## TG 16:0_36:5

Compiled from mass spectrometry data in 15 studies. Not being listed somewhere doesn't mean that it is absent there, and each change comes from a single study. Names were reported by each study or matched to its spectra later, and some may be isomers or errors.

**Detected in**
• blood plasma (Homo sapiens) [4 studies]
• liver (Mus musculus) [2 studies]
• blood serum (Homo sapiens) [1 study]
• umbilical cord blood plasma (Homo sapiens) [1 study]
• feces (Homo sapiens) [1 study]
• A549 cells (Homo sapiens) [1 study]
• liver tumor (Mus musculus) [1 study]
• blood plasma (Mus musculus) [1 study]
• white adipose tissue (Myotis lucifugus) [1 study]
• liver (Rattus norvegicus) [1 study]

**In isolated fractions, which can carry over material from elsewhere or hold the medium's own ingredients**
• SH-SY5Y cells, endolysosomes (Homo sapiens) [1 study]

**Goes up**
• long-chain triglyceride ketogenic diet vs control diet, in plasma of mice bearing A375 human melanoma xenografts: 3.4-fold (n=11)
• LCT-MCT ketogenic diet vs control diet, in plasma of mice bearing A375 human melanoma xenografts: 2.2-fold (n=10)
• long-chain triglyceride ketogenic diet vs control diet, in plasma of mice bearing WM3000 human melanoma xenografts: 6.5-fold (n=12)
• LCT-MCT ketogenic diet vs control diet, in plasma of mice bearing WM3000 human melanoma xenografts: 5.6-fold (n=12)
• TLR2 ligand (48 h) vs no ligand, both preloaded with acetylated LDL, in bone marrow-derived macrophages from male C57BL/6J mice: 1.7-fold (n=4)
• TLR3 ligand (48 h) vs no ligand, both preloaded with acetylated LDL, in bone marrow-derived macrophages from male C57BL/6J mice: 6.1-fold (n=4)
• TLR4 ligand (48 h) vs no ligand, both preloaded with acetylated LDL, in bone marrow-derived macrophages from male C57BL/6J mice: 17-fold (n=4)
• TLR7 ligand (48 h) vs no ligand, both preloaded with acetylated LDL, in bone marrow-derived macrophages from male C57BL/6J mice: 10-fold (n=4)
• TLR9 ligand (48 h) vs no ligand, both preloaded with acetylated LDL, in bone marrow-derived macrophages from male C57BL/6J mice: 2.1-fold (n=4)
• high fat diet vs control diet, both PBS injected, in liver of adult male C57BL/6N mice: 2.8-fold (n=4)

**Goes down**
• chronic 10% CCl4 vs olive oil control, in liver of adult male mice: 2.1-fold (n=6)
• acute 1% CCl4 vs olive oil control, in liver of adult male mice: 1.8-fold (n=6)